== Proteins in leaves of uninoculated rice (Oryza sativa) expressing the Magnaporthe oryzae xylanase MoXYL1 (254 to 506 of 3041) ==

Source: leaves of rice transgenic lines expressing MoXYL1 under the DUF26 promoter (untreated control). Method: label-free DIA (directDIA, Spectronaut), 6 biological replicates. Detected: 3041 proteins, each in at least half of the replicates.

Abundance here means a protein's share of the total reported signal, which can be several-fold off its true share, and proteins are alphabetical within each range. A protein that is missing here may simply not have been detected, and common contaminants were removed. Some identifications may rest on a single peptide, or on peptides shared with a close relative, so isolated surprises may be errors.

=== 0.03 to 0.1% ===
Acetyl-CoA carboxylase 1 (ACC1); ATP-citrate synthase alpha chain protein 2 (ACLA-2); Actin-7 (ACT7); Protein argonaute 1A (AGO1A); Glucose-1-phosphate adenylyltransferase large subunit 2, cytosolic (AGPL2); DEAD-box ATP-dependent RNA helicase 56 (AIP1/AIP2); Acetolactate synthase 1, chloroplastic (ALS1); Amidase 1 (AMI1); Actin-related protein 4 (ARP4); Acetylserotonin O-methyltransferase 1 (ASMT1); Beta-glucosidase 7 (BGLU7); Probable cinnamyl alcohol dehydrogenase 1 (CAD1); Cinnamyl alcohol dehydrogenase 2 (CAD2); Serine carboxypeptidase 1 (CBP1); Thioredoxin-like protein CDSP32, chloroplastic (CDSP32); Chitinase 4 (Cht4); Chitinase 8 (Cht8); Chaperone protein ClpB2, chloroplastic (CLPB2); Chaperone protein ClpC1, chloroplastic (CLPC1).
Copper transporter 5.1 (COPT5.1); N-carbamoylputrescine amidase (CPA); Calreticulin (CRO1); Cyclase-like protein 1 (CYL1); Cytochrome P450 93G1 (CYP93G1); Phospho-2-dehydro-3-deoxyheptonate aldolase 1, chloroplastic (DAHPS1); Phospho-2-dehydro-3-deoxyheptonate aldolase 2, chloroplastic (DAHPS2); Divinyl chlorophyllide a 8-vinyl-reductase, chloroplastic (DVR); 1-deoxy-D-xylulose 5-phosphate reductoisomerase, chloroplastic (DXR); Enolase (ENO1); Expansin-A4 (EXPA4); Glutamyl-tRNA(Gln) amidotransferase subunit A, chloroplastic/mitochondrial (GATA); Glutamyl-tRNA(Gln) amidotransferase subunit B, chloroplastic/mitochondrial (GATB); Probable glutamyl endopeptidase, chloroplastic (GEP); Glycolate oxidase 1 (GLO1); GDP-mannose 3,5-epimerase 1 (GME-1); GDP-mannose 3,5-epimerase 2 (GME-2); Glutathione reductase, cytosolic (GRC2); Glutaredoxin-C6 (GRXC6).
Monothiol glutaredoxin-S12, chloroplastic (GRXS12); Probable glutathione S-transferase GSTF2 (GSTF2); Fe-S cluster assembly factor HCF101, chloroplastic (HCF101); Histidinol dehydrogenase, chloroplastic (HDH); Hexokinase-5 (HXK5); 4-hydroxy-3-methylbut-2-enyl diphosphate reductase, chloroplastic (ISPH); Probable quinone oxidoreductase (LOC_Os03g01190); Dihydrodipicolinate reductase, C-terminus family protein, expressed (LOC_Os03g02690); Histone H4 (LOC_Os03g02780); Fasciclin-like arabinogalactan protein 8, putative, expressed (LOC_Os03g03600); Expressed protein (LOC_Os03g03670); glutathione transferase (LOC_Os03g04240); 60S ribosomal protein L23, putative, expressed (LOC_Os03g04590); 60S ribosomal protein L21, putative, expressed (LOC_Os03g04750); Os03g0146000 protein (LOC_Os03g05280); Glutathione reductase (LOC_Os03g06740); Os03g0170500 protein (LOC_Os03g07440); Ras-related protein Rab-6A, putative, expressed (LOC_Os03g09140); ADP-glucose pyrophosphorylase family protein, putative, expressed (LOC_Os03g11050).
Leucine Rich Repeat family protein, expressed (LOC_Os03g12250); phosphoenolpyruvate carboxykinase (ATP) (LOC_Os03g15050); Large ribosomal subunit protein uL4c (LOC_Os03g15870); ATP synthase B chain, chloroplast, putative, expressed (LOC_Os03g17070); 14 kDa zinc-binding protein, putative, expressed (LOC_Os03g20630); ATP-dependent transporter ycf16, putative, expressed (LOC_Os03g21490); Os03g0333400 protein (LOC_Os03g21560); Ribosomal protein L19 (LOC_Os03g21940); 60S ribosomal protein L18, putative, expressed (LOC_Os03g22180); 40S ribosomal protein S6 (LOC_Os03g27260); Jacalin-like lectin domain containing protein, expressed (LOC_Os03g28160); von Willebrand factor type A domain containing protein, expressed (LOC_Os03g29350); 60S ribosomal protein L27a-3, putative, expressed (LOC_Os03g29460); Glucose-6-phosphate 1-dehydrogenase (LOC_Os03g29950); Expressed protein (LOC_Os03g30830); HAD-superfamily hydrolase, subfamily IA, variant 3 containing protein, expressed (LOC_Os03g36750); Expressed protein (LOC_Os03g40010); Cucumisin-like serine protease, putative, expressed (LOC_Os03g40830); Glyoxalase family protein, expressed (LOC_Os03g45720).
Os03g0679700 protein (LOC_Os03g47610); Os03g0687000 protein (LOC_Os03g48180); Glutamate decarboxylase (LOC_Os03g51080); CBS domain containing protein, expressed (LOC_Os03g52690); U5 small nuclear ribonucleoprotein 200 kDa helicase (LOC_Os03g53220); Stem-specific protein TSJT1, putative, expressed (LOC_Os03g53270); 60S ribosomal protein L13a-2, putative, expressed (LOC_Os03g54890); Eukaryotic translation initiation factor 5A (LOC_Os03g55150); aspartate-semialdehyde dehydrogenase (LOC_Os03g55280); Peroxidase (LOC_Os03g55410); DnaJ protein, putative, expressed (LOC_Os03g57340); 40S ribosomal protein S18, putative, expressed (LOC_Os03g58050); CCT-theta (LOC_Os03g59020); Heat shock cognate 70 kDa protein 2, putative, expressed (LOC_Os03g60620); phosphoribosylformylglycinamidine cyclo-ligase (LOC_Os03g61600); Harpin-induced protein 1 containing protein, expressed (LOC_Os03g62010); Os03g0840200 protein (LOC_Os03g62370); FAD dependent oxidoreductase family protein, expressed (LOC_Os03g62510); Os03g0843400 protein (LOC_Os03g62630).
non-specific protein-tyrosine kinase (LOC_Os03g62700); Elongation factor Tu (LOC_Os03g63410); Os10g0101200 protein (LOC_Os10g01134); Alpha-mannosidase (LOC_Os10g05069); Hsp20/alpha crystallin family protein, expressed (LOC_Os10g07210); Alanine--tRNA ligase (LOC_Os10g10244); Expressed protein (LOC_Os10g18340); NAD(P)H-hydrate epimerase (LOC_Os10g23120); Cytochrome P450 family protein, expressed (LOC_Os10g23180); Alanine aminotransferase 2 (LOC_Os10g25130); Chitinase 1, putative, expressed (LOC_Os10g28120); acetyl-CoA C-acyltransferase (LOC_Os10g31950); Chaperonin CPN60-1, mitochondrial, putative, expressed (LOC_Os10g32550); riboflavin kinase (LOC_Os10g32730); Prolyl carboxypeptidase like protein, putative, expressed (LOC_Os10g36780); Glutathione S-transferase (LOC_Os10g38700); Nucleoside diphosphate kinase (LOC_Os10g41410); Mitochondrial carnitine/acylcarnitine carrier, putative, expressed (LOC_Os10g42299); E1 ubiquitin-activating enzyme (LOC_Os11g01510).
Non-specific lipid-transfer protein (LOC_Os11g02400); Chalcone-flavonone isomerase family protein (LOC_Os11g02440); Stem-specific protein TSJT1, putative, expressed (LOC_Os11g05050); Dirigent protein (LOC_Os11g07670); Os11g0181700 protein (LOC_Os11g07922); Dirigent protein (LOC_Os11g10870); Expressed protein (LOC_Os11g46000); Mitochondrial carrier protein, expressed (LOC_Os11g48040); Ferritin (LOC_Os12g01530); non-reducing end alpha-L-arabinofuranosidase (LOC_Os12g03470); 60S ribosomal protein L26-1, putative, expressed (LOC_Os12g05430); Expressed protein (LOC_Os12g07220); Carboxyvinyl-carboxyphosphonate phosphorylmutase, putative, expressed (LOC_Os12g08760); Os12g0190200 protein (LOC_Os12g08830); NADP-dependent oxidoreductase P2, putative, expressed (LOC_Os12g12560); NADP-dependent oxidoreductase P2, putative, expressed (LOC_Os12g12580); argininosuccinate synthase (LOC_Os12g13320); 70 kDa heat shock protein (LOC_Os12g14070); Isoflavone reductase, putative, expressed (LOC_Os12g16220).
Isoflavone reductase, putative, expressed (LOC_Os12g16410); cysteine desulfurase (LOC_Os12g18900); Serine hydroxymethyltransferase (LOC_Os12g22030); Retrotransposon protein, putative, unclassified, expressed (LOC_Os12g24250); proline--tRNA ligase (LOC_Os12g25710); Amidohydrolase family protein, expressed (LOC_Os12g28270); Mitochondrial import inner membrane translocase subunit Tim17/Tim22/Tim23 family protein, putative, expressed (LOC_Os12g33020); Phenylalanine ammonia-lyase (LOC_Os12g33610); Respiratory burst oxidase, putative, expressed (LOC_Os12g35610); Os12g0568900 protein (LOC_Os12g38120); GRAS family transcription factor containing protein, expressed (LOC_Os12g38490); Eukaryotic aspartyl protease family protein, expressed (LOC_Os12g39360); FLK, putative, expressed (LOC_Os12g40560); Sulfurtransferase (LOC_Os12g41500); carotenoid 9,10-dioxygenase (LOC_Os12g44310); Non-specific lipid transfer protein-like 1 (LTPL1); Probable diaminopimelate decarboxylase, chloroplastic (LYSA); Monodehydroascorbate reductase 2, peroxisomal (MDAR2); Monodehydroascorbate reductase 5, chlorplastic (MDAR5).
Peroxisomal fatty acid beta-oxidation multifunctional protein (MFP); Malate synthase (MS); Peptide methionine sulfoxide reductase A2-1 (MSRA2-1); Peptide methionine sulfoxide reductase B3, chloroplastic (MSRB3); Peptide methionine sulfoxide reductase B5 (MSRB5); Nicotinate N-methyltransferase 1 (NANMT1); 9-cis-epoxycarotenoid dioxygenase NCED1, chloroplastic (NCED1); Nuclear transcription factor Y subunit B-8 (NFYB8/NFYB10/HD5); Vesicle-fusing ATPase (NSF); Outer envelope pore protein 24, chloroplastic (OEP24); Putative 12-oxophytodienoate reductase 4 (OPR4); 12-oxophytodienoate reductase 7 (OPR7); Probable protein phosphatase 2C 5 (Os01g0552300); Succinate--CoA ligase [ADP-forming] subunit beta, mitochondrial (Os02g0621700); UMP-CMP kinase 4 (Os02g0778400); ATP phosphoribosyltransferase, chloroplastic (Os03g0134300); Arginine biosynthesis bifunctional protein ArgJ, chloroplastic (Os03g0279400); Probable nucleoredoxin 1-1 (Os03g0405500); Serpin-ZXB (Os03g0610800).
Probable linoleate 9S-lipoxygenase 4 (Os03g0700700); Coatomer subunit alpha-1 (Os03g0711400); Zinc finger BED domain-containing protein RICESLEEPER 2 (Os03g0733400); Probable aldo-keto reductase 2 (Os04g0338000); Oryzain beta chain (Os04g0670200); Coatomer subunit beta'-1 (Os06g0143900); Proteasome subunit alpha type-4-2 (Os06g0167600); Alanine--tRNA ligase, chloroplastic/mitochondrial (Os06g0245800); Glucose-6-phosphate isomerase, cytosolic B (Os06g0256500); Formate dehydrogenase 1, mitochondrial (Os06g0486800); Probable alpha-glucosidase Os06g0675700 (Os06g0675700); Oxygen-evolving enhancer protein 3, chloroplastic (Os07g0544800); Elongation factor 1-delta 1 (Os07g0614500); Elongation factor 1-beta (Os07g0662500); Probable adenylate kinase 5, chloroplastic (Os08g0288200); Enoyl-[acyl-carrier-protein] reductase [NADH] 1, chloroplastic (Os08g0327400); Pyruvate dehydrogenase E1 component subunit beta-1, mitochondrial (Os08g0536000); Proteasome subunit alpha type-7-A (Os08g0548900); Enoyl-[acyl-carrier-protein] reductase [NADH] 2, chloroplastic (Os09g0277800).
Acylamino-acid-releasing enzyme 1 (Os10g0415600); Alpha-galactosidase (Os10g0493600); PHD finger protein ALFIN-LIKE 8 (Os11g0244800); Probable bifunctional methylthioribulose-1-phosphate dehydratase/enolase-phosphatase E1 (Os11g0484000); 3'(2'),5'-bisphosphate nucleotidase (Os12g0183300); 5-methyltetrahydropteroyltriglutamate--homocysteine methyltransferase 2 (Os12g0624000); Dolichyl-diphosphooligosaccharide--protein glycosyltransferase 48 kDa subunit (OST48); Proteasome subunit beta type-2 (PBD1); Protein disulfide isomerase-like 1-1 (PDIL1-1); 15-cis-phytoene desaturase, chloroplastic/chromoplastic (PDS); Probable pyridoxal 5'-phosphate synthase subunit PDX1.2 (PDX12); Aquaporin PIP1-1 (PIP1-1); DEAD-box ATP-dependent RNA helicase 52B (PL10B); Phospholipase D alpha 2 (PLD2); Pyruvate, phosphate dikinase 1, chloroplastic (PPDK1); Phosphoenolpyruvate/phosphate translocator 2, chloroplastic (PPT2); Pre-mRNA-processing factor 19 (PRP19); Photosystem II reaction center PSB28 protein, chloroplastic (PSB28); Adenylosuccinate synthetase 1, chloroplastic (PURA1).
Adenylosuccinate synthetase 2, chloroplastic (PURA2); Aspartic proteinase (RAP); Cysteine synthase (RCS3); Ras-related protein RIC1 (RIC1); Tricin synthase 1 (ROMT-15); Large ribosomal subunit protein bL27c (RPL27); Dolichyl-diphosphooligosaccharide--protein glycosyltransferase subunit 2 (RPN2); 26S proteasome regulatory subunit 7A (RPT1A/RPT1B); Large ribosomal subunit protein uL16z (SC34); Stromal processing peptidase, chloroplastic (SPP); Sucrose-phosphatase 2 (SPP2); Probable sucrose-phosphate synthase 1 (SPS1); Probable sucrose-phosphate synthase 2 (SPS2); Sucrose synthase 6 (SUS6); Sucrose transport protein SUT2 (SUT2); 26S proteasome regulatory subunit 6A homolog (TBP1); Translationally-controlled tumor protein homolog (TCTP); Probable aquaporin TIP1-2 (TIP1-2); Protein TOC75, chloroplastic (TOC75).
Triose phosphate/phosphate translocator TPT, chloroplastic (TPT); Protein THYLAKOID RHODANESE-LIKE, chloroplastic (TROL); Thioredoxin M5, chloroplastic (TRXM); Tubulin beta-6 chain (TUBB6); Mitochondrial outer membrane protein porin 1 (VDAC1); Mitochondrial outer membrane protein porin 5 (VDAC5); Villin-2 (VLN2); Villin-5 (VLN5).

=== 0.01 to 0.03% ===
Glucose-1-phosphate adenylyltransferase large subunit 1, chloroplastic/amyloplastic (AGPL1); Probable cellulose synthase A catalytic subunit 3 [UDP-forming] (CESA3); Chalcone--flavanone isomerase (CHI); Endoglucanase 10 (GLU2); Hypersensitive-induced response protein 1 (HIR1); Leucine aminopeptidase (LKHA4); Eukaryotic peptide chain release factor subunit 1-2, putative, expressed (LOC_Os03g49580); Plantacyanin (LOC_Os03g50160); Homeodomain protein JUBEL1, putative, expressed (LOC_Os03g52239).
Retrotransposon protein, putative, Ty1-copia subclass (LOC_Os03g64080); Expressed protein (LOC_Os11g02424); Phosphoglycerate mutase family protein, expressed (LOC_Os11g05260); Os12g0564400 protein (LOC_Os12g37710); Protein mago nashi homolog 2 (MAGO2); Gamma-aminobutyrate transaminase 1, mitochondrial (OSL2); Probable polyribonucleotide nucleotidyltransferase 1, chloroplastic (PNP1); Thioredoxin H1 (TRXH).